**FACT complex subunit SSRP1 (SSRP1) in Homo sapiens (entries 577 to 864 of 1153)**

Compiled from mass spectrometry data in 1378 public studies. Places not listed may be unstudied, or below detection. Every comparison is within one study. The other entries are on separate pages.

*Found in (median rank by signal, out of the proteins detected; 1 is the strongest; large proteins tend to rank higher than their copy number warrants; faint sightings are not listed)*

dental pulp stem cells; rank 1200 of 4400 (1 study)
synovial membrane; rank 1500 of 7000 (1 study)
LGG275 astrocytoma cells; rank 1300 of 5300 (1 study)
MKN45 cells; rank 910 of 2400 (1 study)
iPSC-derived neural stem cells (Homo sapiens with Zika virus); rank 710 of 1500 (1 study)
pancreatic tumor; rank 1700 of 8200 (2 studies, 1500 to 1800)
MNT-1 cells; rank 1400 of 5800 (2 studies, 1100 to 1800)
skin mast cells; rank 1000 of 2900 (1 study)
kidney endothelial cells; rank 1700 of 8500 (1 study)
B cells; rank 1300 of 4900 (2 studies, 1200 to 1400)
BxPC-3 cells; rank 1100 of 3300 (3 studies, 560 to 1100)
epidermis of skin equivalent; rank 1100 of 3700 (1 study)
HEK293T cells (Homo sapiens with Human immunodeficiency virus 1); rank 530 of 800 (1 study)
SCC13 cells; rank 1200 of 4400 (1 study)
circulating osteoprogenitor cells; rank 1000 of 2900 (1 study)
H1688 cells; rank 880 of 2200 (1 study)
CD8+ T cells; rank 970 of 2600 (3 studies, 670 to 1200)
NBL-S cells; rank 1200 of 3900 (1 study)
HEK293T cells (Homo sapiens with Human immunodeficiency virus 2); rank 550 of 820 (1 study)
foreskin fibroblasts; rank 1100 of 3000 (3 studies, 990 to 1300)
C3A cells; rank 1100 of 3400 (1 study)
gingival epithelial cells; rank 650 of 1100 (1 study)
ovary; rank 1200 of 3600 (2 studies, 920 to 1400)
iPSC-derived neural stem cells (Homo sapiens with Dengue virus); rank 750 of 1500 (1 study)
skin fibroblasts; rank 1300 of 4300 (8 studies, middle half 1000 to 1800)
CD8+ T cell clones; rank 1000 of 2800 (1 study)
cultured breast cell line; rank 1600 of 6900 (1 study)
lung; rank 1400 of 5300 (6 studies, 510 to 2000)
lung endothelial cells; rank 1800 of 8500 (1 study)
head and neck squamous cell carcinoma tumor; rank 1900 of 9200 (1 study)
differentiated neural progenitor cells; rank 1500 of 5900 (1 study)
subplate; rank 570 of 830 (1 study)
olfactory neuroepithelial cells; rank 1100 of 2900 (1 study)
hepatic stellate cells; rank 1600 of 6400 (1 study)
epidermis; rank 990 of 2400 (2 studies, 580 to 1400)
monocytes (Homo sapiens with Zika virus); rank 1100 of 2800 (1 study)
gastric tumor tissue immune cells; rank 810 of 1600 (1 study)
VL-17A cells; rank 1600 of 6100 (1 study)
embryo; rank 700 of 1200 (1 study)
cardiac organoids; rank 1500 of 5200 (2 studies, 1400 to 1600)
colorectal tumor; rank 1300 of 4000 (5 studies, 480 to 1900)
brain; rank 1600 of 5700 (2 studies, 1100 to 2000)
KM12L4a cells; rank 1600 of 5600 (1 study)
thyroid; rank 920 of 1900 (1 study)
mature monocyte-derived dendritic cells (Homo sapiens with human herpesvirus 2); rank 1300 of 3800 (1 study)
KM12SM cells; rank 1700 of 6700 (1 study)
urinary bladder; rank 1200 of 3100 (2 studies, 750 to 1600)
oral squamous cell carcinoma; rank 1400 of 4600 (1 study)
white matter; rank 1800 of 6900 (1 study)
cultured adipocytes; rank 1600 of 6000 (1 study)
mature monocyte-derived dendritic cells; rank 1300 of 3800 (1 study)
HGEK-16 gingival keratinocytes; rank 1200 of 3100 (1 study)
exocrine pancreas parenchyma; rank 1600 of 5900 (1 study)
melanoma; rank 1800 of 7300 (3 studies, 1500 to 2100)
HGEK-16 gingival keratinocytes (Homo sapiens with Aggregatibacter actinomycetemcomitans); rank 1200 of 3300 (1 study)
keratinocytes; rank 1400 of 4200 (5 studies, 410 to 2100)
pancreatic ductal adenocarcinoma cells; rank 820 of 1400 (1 study)
cardiac microtissue; rank 1200 of 3300 (1 study)
iPSC-derived neural stem cells; rank 840 of 1500 (1 study)
Purkinje cells; rank 1300 of 3400 (1 study)
prostate; rank 1500 of 4700 (2 studies)
skin; rank 1300 of 3600 (8 studies, middle half 1200 to 1500)
adipose tissue mast cells; rank 1200 of 3000 (1 study)
coronary artery endothelial cells; rank 1500 of 4700 (3 studies, 940 to 1500)
skull; rank 1400 of 4200 (2 studies, 1300 to 1500)
endometrium; rank 1400 of 4000 (1 study)
myotubes; rank 1300 of 3700 (2 studies, 1200 to 1400)
HCT-15 cells; rank 1700 of 5900 (2 studies, 370 to 3000)
thyroid gland; rank 1400 of 4100 (2 studies, 1300 to 1500)
dermal lymphatic endothelial cells; rank 1500 of 4600 (1 study)
HGEK-16 gingival keratinocytes (Homo sapiens with Aggregatibacter aphrophilus); rank 1300 of 3300 (1 study)
mammary epithelial and breast cancer cell lines; rank 1400 of 4300 (1 study)
HGEK-16 gingival keratinocytes (Homo sapiens with Aggregatibacter aphrophilus with Aggregatibacter actinomycetemcomitans); rank 1300 of 3300 (1 study)
intestinal organoid monolayers (Homo sapiens with microbial community); rank 1800 of 6300 (1 study)
HCA2 fibroblasts; rank 990 of 2000 (1 study)
bronchial epithelial cells; rank 1500 of 4600 (2 studies, 1100 to 2000)
Huh7 cells (Homo sapiens with Poliovirus); rank 970 of 1800 (1 study)
liver endothelial cells; rank 2100 of 8400 (1 study)
pheochromocytoma cells; rank 1400 of 3600 (1 study)
monocyte-derived mature dendritic cells (Homo sapiens with Human alphaherpesvirus 1); rank 1500 of 3900 (1 study)
mesenchymal stem cells; rank 1600 of 4800 (4 studies, 1300 to 2200)
adrenal gland; rank 1900 of 6300 (3 studies, 1300 to 2000)
monocyte-derived mature dendritic cells (Homo sapiens with Human alphaherpesvirus 2); rank 1500 of 3900 (1 study)
thoracic aorta; rank 2000 of 6800 (1 study)
articular chondrocytes; rank 2100 of 7200 (1 study)
pancreatic stellate cells; rank 1600 of 4200 (1 study)
cardiac endothelial cells; rank 2200 of 8400 (1 study)
aortic smooth muscle cells; rank 1800 of 5300 (1 study)
iPSC-derived macrophages; rank 1600 of 4500 (4 studies, 750 to 2300)
ReN-derived astrocytes; rank 1200 of 2300 (1 study)
monocyte-derived macrophages; rank 1900 of 5700 (6 studies, 900 to 2100)
aortic endothelial cells; rank 1900 of 6100 (2 studies, 1600 to 2300)
granulosa cells; rank 1600 of 4000 (4 studies, 890 to 2000)
monocyte-derived mature dendritic cells; rank 1500 of 3900 (1 study)
femoral artery; rank 1500 of 3600 (1 study)
ileum; rank 1500 of 3500 (1 study)
SU-DIPGXIII cells; rank 1300 of 2600 (1 study)
skin-derived mast cells; rank 1600 of 4100 (1 study)
lung microvascular endothelial cells; rank 1700 of 4600 (1 study)
NUGC-4 cells; rank 1200 of 2300 (1 study)
valve interstitial cells; rank 2200 of 7600 (1 study)
epidermal keratinocytes; rank 1500 of 3400 (2 studies, 980 to 2000)
skin organoid epidermis; rank 2100 of 7100 (1 study)
olfactory mucosa; rank 1500 of 3300 (1 study)
colon mucosa; rank 1600 of 3700 (4 studies, 1400 to 1600)
blood outgrowth endothelial cells; rank 2400 of 8300 (1 study)
HepaRG cells; rank 1300 of 2300 (2 studies, 970 to 1600)
synovial fibroblasts; rank 2000 of 6000 (1 study)
organotypic epidermis; rank 2200 of 6700 (1 study)
jejunal mucosa; rank 2200 of 6400 (1 study)
monocytes; rank 1500 of 3000 (3 studies, 1100 to 1600)
meninges; rank 1500 of 3100 (1 study)
blood neutrophils; rank 1700 of 3900 (8 studies, middle half 1600 to 1900)
microglia; rank 2300 of 7200 (1 study)
kidney tubulointerstitium; rank 2300 of 6800 (1 study)
bronchial epithelial cells (Homo sapiens with Severe acute respiratory syndrome coronavirus 2); rank 2000 of 5400 (1 study)
kidney; rank 1800 of 4200 (4 studies, 1400 to 2500)
glioblastoma tumor; rank 1500 of 3100 (1 study)
ascending colon; rank 1300 of 2300 (1 study)
KM12C cells; rank 2300 of 6800 (1 study)
bronchial epithelial cells (Homo sapiens with Severe acute respiratory syndrome-related coronavirus); rank 2100 of 5400 (1 study)
skeletal muscle myotubes; rank 1600 of 3400 (2 studies, 1600 to 1700)
GSC456 glioblastoma stem cells; rank 2400 of 7000 (1 study)
RERF-LC-KJ cells; rank 1600 of 3300 (1 study)
colon; rank 1900 of 4400 (5 studies, 1200 to 2700)
left ventricle myocardium; rank 1500 of 2800 (1 study)
pancreatic β-like cell spheroids; rank 1400 of 2400 (1 study)
2-cell embryo; rank 2200 of 6100 (1 study)
neutrophils; rank 1600 of 3100 (4 studies, 1000 to 1900)
Huh-7 Lunet cells; rank 1500 of 2700 (1 study)
mature monocyte-derived dendritic cells (Homo sapiens with human herpesvirus 1); rank 1800 of 3800 (1 study)
pancreatic stroma; rank 2100 of 5300 (1 study)
macrophages; rank 1800 of 3600 (2 studies, 1600 to 2000)
stratum corneum; rank 1800 of 3500 (1 study)
myospheres; rank 1500 of 2500 (1 study)
paraganglioma; rank 1700 of 3500 (1 study)
esophageal epithelium; rank 1500 of 2500 (1 study)
bone marrow mesenchymal stromal cells; rank 2100 of 4800 (2 studies, 2000 to 2100)
cerebellum; rank 1800 of 3700 (4 studies, 1700 to 2000)
colon goblet cells; rank 2500 of 6800 (1 study)
bladder cancer cell lines; rank 2100 of 4900 (1 study)
prefrontal cortex; rank 2800 of 8500 (1 study)
skeletal muscle fibers; rank 1700 of 3200 (1 study)
nasal mucosa; rank 1900 of 4000 (1 study)
glioblastoma primary cells; rank 1700 of 3200 (1 study)
lung tumor; rank 2100 of 4700 (5 studies, 320 to 2600)
metastatic tumor; rank 1400 of 2100 (1 study)
SGBS preadipocytes; rank 1600 of 2600 (1 study)
bile duct; rank 2100 of 4600 (1 study)
bronchoalveolar lavage fluid; rank 2200 of 4600 (1 study)
coronary artery smooth muscle cells; rank 1900 of 3600 (2 studies, 1700 to 2100)
anterior lens capsule; rank 2400 of 5500 (1 study)
QH cells; rank 1900 of 3500 (1 study)
high-grade glioma; rank 1900 of 3500 (2 studies, 920 to 2900)
hepatocytes; rank 2400 of 5100 (3 studies, 2200 to 2500)
gingival crevicular fluid (Homo sapiens with microbial community); rank 1700 of 2500 (1 study)
meibomian gland carcinoma cells; rank 2000 of 3800 (1 study)
cardiac fibroblasts; rank 1900 of 3200 (2 studies, 1500 to 2300)
honeycomb cyst airway; rank 2000 of 3500 (1 study)
internal thoracic artery endothelial cells; rank 1800 of 3000 (1 study)
rectal cancer; rank 2100 of 4000 (1 study)
kidney tubules; rank 2400 of 5000 (1 study)
liver; rank 2400 of 4800 (16 studies, middle half 1800 to 2800)
WI-38 cells; rank 1700 of 2500 (1 study)
sonicate fluid; rank 1800 of 2700 (1 study)
jejunal enterocytes; rank 2800 of 6200 (1 study)
iPSC-derived midbrain dopaminergic neurons; rank 2900 of 6800 (2 studies, 1400 to 4400)
brown adipocytes; rank 2000 of 3100 (1 study)
heart; rank 1900 of 2800 (1 study)
placental villi; rank 2100 of 3200 (1 study)
temporal cortex; rank 2500 of 4800 (2 studies, 2500 to 2600)
nasal epithelium ALI culture; rank 2400 of 4300 (1 study)
myoblasts; rank 2100 of 3400 (1 study)
nasal epithelium ALI culture (Homo sapiens with Severe acute respiratory syndrome coronavirus 2); rank 2400 of 4300 (1 study)
primary hepatocytes; rank 2700 of 5400 (2 studies, 2100 to 3400)
adipocytes; rank 2300 of 3700 (2 studies, 1800 to 2800)
placental villi (Homo sapiens with Zika virus); rank 2200 of 3200 (1 study)
olfactory bulb; rank 2200 of 3300 (1 study)
intracellular in epithelial cells (Pseudomonas aeruginosa with Homo sapiens); rank 2500 of 4200 (1 study)
ABC-1 cells; rank 2300 of 3300 (1 study)
kidney cortex; rank 2400 of 3600 (2 studies, 500 to 4200)
sperm; rank 3100 of 6300 (2 studies, 1700 to 4600)
myoblasts (Homo sapiens with Zika virus); rank 2300 of 3300 (1 study)
carotid atherosclerotic plaque; rank 2700 of 4400 (1 study)
right atrial appendage; rank 2500 of 3900 (1 study)
HFF cells infected with parasites (Toxoplasma gondii with Homo sapiens); rank 2600 of 4000 (1 study)
brainstem; rank 2600 of 4000 (1 study)
cerebral cortex; rank 3100 of 5500 (4 studies, 360 to 3300)
perirhinal cortex; rank 2900 of 4900 (1 study)
liver spheroids; rank 3300 of 5900 (1 study)
myocardium; rank 3300 of 6000 (1 study)
substantia nigra; rank 3100 of 5000 (2 studies, 2800 to 3300)
telencephalic organoids; rank 3700 of 5900 (1 study)
interventricular septum; rank 3700 of 5400 (1 study)
heart left ventricle; rank 3800 of 5500 (1 study)

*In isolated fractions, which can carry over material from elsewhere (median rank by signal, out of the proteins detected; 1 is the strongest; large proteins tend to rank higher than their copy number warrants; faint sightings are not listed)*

HCT116 cells, nucleoli; rank 17 of 970 (1 study)
KBM-7 cells, chromatin; rank 58 of 3200 (1 study)
U2OS cells, chromatin; rank 84 of 3600 (2 studies, 74 to 93)
HEK293F cells, nucleus; rank 120 of 5100 (1 study)
HEK293 cells, nucleus; rank 62 of 1200 (1 study)
HAP1 cells, nucleus; rank 100 of 2400 (1 study)
SupT1 cells, virions (Homo sapiens with Human immunodeficiency virus 1); rank 41 of 370 (1 study)
Man-13 embryonic stem cells, culture medium; rank 110 of 2300 (1 study)
Jurkat cells, nucleus; rank 100 of 1900 (1 study)
RPE1 cells, chromatin; rank 160 of 4600 (1 study)
KU812 cells, RNA-binding proteome; rank 98 of 1400 (1 study)
HCT116 cells, nucleus; rank 150 of 3100 (4 studies, 49 to 230)
MCF7 cells, membrane and organelle fraction; rank 120 of 1800 (1 study)
naive pluripotent stem cells, chromatin; rank 210 of 5600 (1 study)
Huh7 cells, nucleus; rank 220 of 4200 (1 study)
HEK293 cells, cytosol; rank 200 of 3500 (1 study)
HL-60 cells, SMA-resistant membranes; rank 130 of 1400 (1 study)
SU-DHL-5 cells, chromatin; rank 200 of 3400 (1 study)
REH cells, nucleus; rank 130 of 1400 (1 study)
breast cancer bone metastatic cells, Dact1 condensates; rank 120 of 1100 (1 study)
KM12L4a cells, culture medium; rank 190 of 2700 (1 study)
lung cancer cell lines, culture medium; rank 240 of 4100 (1 study)
fibroblasts, nucleus; rank 300 of 6600 (1 study)
fibroblasts, nucleus (Homo sapiens with Murine respirovirus); rank 320 of 6600 (1 study)
MOLM-13 cells, mitochondria; rank 180 of 2100 (1 study)
U2OS cells, nucleus; rank 200 of 2300 (2 studies, 130 to 280)
HEK293T cells, gel filtration complex fractions; rank 170 of 1500 (1 study)
pancreatic cancer cell lines, culture medium; rank 280 of 4100 (1 study)
kidney organoids, extracellular matrix; rank 260 of 3500 (1 study)
glioblastoma cells, mitochondria-associated membranes; rank 400 of 7500 (1 study)
HEK293 cells, chromatin; rank 310 of 4500 (1 study)
colorectal cancer cell lines, culture medium; rank 310 of 4100 (1 study)
kidney organoids, cellular fraction; rank 310 of 4100 (1 study)
RT4 cells, amyloid fraction; rank 200 of 1300 (1 study)
MDA-MB-231 cells, sheddome supernatant; rank 260 of 2100 (1 study)
PC-3 cells, membranes; rank 390 of 4600 (1 study)
BLaER1 cells, chromatin; rank 400 of 4800 (1 study)
HCT116 cells, membranes; rank 320 of 3100 (2 studies, 300 to 360)
C-33 A cells, cytoplasm; rank 290 of 2300 (1 study)
HT-1197 cells, amyloid fraction; rank 240 of 1500 (1 study)
MIA PaCa-2 cells, membranes; rank 300 of 2300 (1 study)
MDA-MB-231 cells, culture medium; rank 330 of 2700 (1 study)
HEK293 cells, culture medium; rank 230 of 1300 (1 study)
foreskin fibroblasts, nucleus; rank 430 of 4500 (1 study)
Huh7 cells, culture medium; rank 250 of 1400 (1 study)
Huh7 cells, cytoplasm; rank 500 of 5700 (1 study)
Huh7 cells, polysomes (Homo sapiens with Dengue virus); rank 200 of 880 (1 study)
pancreatic cancer cell lines, nucleus; rank 360 of 2800 (1 study)
HCT116 cells, mitochondria; rank 360 of 2700 (1 study)
Huh7 cells, polysomes (Homo sapiens with Zika virus); rank 220 of 960 (1 study)
cancer-associated fibroblasts, culture medium; rank 460 of 4100 (1 study)
MEG-01 cells, secretome; rank 350 of 2300 (1 study)
REH cells, cell surface; rank 340 of 2300 (1 study)
HCC4018 cells, culture medium; rank 280 of 1500 (1 study)
SH-SY5Y cells, extracellular neuromelanin-like granules; rank 310 of 1900 (1 study)
virions (Zaire ebolavirus with Homo sapiens); rank 420 of 3300 (1 study)
HCT116 cells, culture medium; rank 370 of 2400 (2 studies, 340 to 400)
KG-1a cells, SMA-resistant membranes; rank 390 of 2700 (1 study)
OE21 cells, culture medium; rank 260 of 1200 (1 study)
H1299 cells, nuclear inclusions; rank 450 of 3300 (1 study)
brain microvascular endothelial cells, extracellular vesicles; rank 420 of 2900 (1 study)
Huh7 cells, polysomes (Homo sapiens with Poliovirus); rank 250 of 990 (1 study)
MIHA cells, extracellular vesicles; rank 340 of 1800 (1 study)
HEK293 cells, exported nanoparticle-condensate complexes; rank 400 of 2500 (1 study)
HEK293 cells, Sarkosyl-soluble fraction; rank 460 of 3300 (1 study)
NCI-H2081 cells, culture medium; rank 300 of 1400 (1 study)
16HBE14o- cells, extracellular vesicles; rank 240 of 830 (1 study)
HL-60 cells, nucleus; rank 340 of 1600 (2 studies, 220 to 460)
HBEC34-KT cells, culture medium; rank 610 of 5000 (1 study)
MDA-MB-231 cells, nucleus; rank 600 of 4600 (1 study)
Huh7 cells, polysomes; rank 280 of 990 (1 study)
T128 cells, cell surface; rank 480 of 2800 (1 study)
LAPC-4 cells, extracellular vesicles; rank 690 of 5600 (1 study)
engineered vascular tissue, ECM-enriched extract (guanidine); rank 820 of 7800 (1 study)
fibroblasts, cytosol (Homo sapiens with Murine respirovirus); rank 710 of 5900 (1 study)
U2OS cells, microtubule-enriched residue; rank 500 of 2800 (1 study)
SiHa cells, cytoplasm; rank 440 of 2200 (1 study)
RS4;11 cells, cell surface; rank 490 of 2600 (1 study)
A549 cells, nucleus; rank 380 of 1500 (1 study)
RPE1 cells, DNA-protein cross-links; rank 460 of 2200 (1 study)
fetal cortex cerebroids, cellular CHAPS-soluble fraction; rank 520 of 2700 (1 study)
MDA-MB-231 cells, membranes; rank 660 of 4300 (1 study)
fibroblasts, cytosol; rank 790 of 6100 (1 study)
pancreatic cancer cells, culture medium; rank 370 of 1300 (1 study)
BV-173 cells, cell surface; rank 520 of 2500 (1 study)
HEK293T cells, microsomes; rank 830 of 6400 (1 study)
MCF-7 cells, extracellular vesicles; rank 490 of 2100 (3 studies, 260 to 500)
pancreatic cancer stem cells, culture medium; rank 400 of 1400 (1 study)
HEK293T cells, culture medium; rank 430 of 1600 (1 study)
AC16 cells, extracellular vesicles; rank 490 of 2000 (1 study)
LS1034 cells, culture medium; rank 820 of 5700 (1 study)
HPDE cells, culture medium; rank 490 of 2000 (1 study)
EBV B lymphoblastoid cells, cell surface; rank 570 of 2700 (1 study)